btf3 (Transcription factor BTF3) in Danio rerio

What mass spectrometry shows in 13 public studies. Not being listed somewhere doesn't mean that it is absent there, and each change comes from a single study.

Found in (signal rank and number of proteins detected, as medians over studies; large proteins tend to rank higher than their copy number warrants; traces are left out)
PAC2 cells [rank 480 of 6400 (1 study)]
larval trunk [rank 530 of 5700 (1 study)]
embryo [rank 810 of 3800 (3 studies, 510 to 1500)]
endothelial cells [rank 600 of 2000 (1 study)]
larva [rank 500 of 1300 (1 study)]
atrium [rank 1000 of 5300 (1 study)]
ventricle [rank 1000 of 5000 (1 study)]
eye [rank 870 of 2700 (1 study)]
liver [rank 1400 of 5200 (1 study)]
testis [rank 770 of 1100 (1 study)]
sperm [rank 2800 of 4700 (1 study)]

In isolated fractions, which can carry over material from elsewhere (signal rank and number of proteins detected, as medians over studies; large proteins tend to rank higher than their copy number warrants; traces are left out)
lens, cortex [rank 370 of 1600 (1 study)]
lens, nucleus [rank 420 of 1500 (1 study)]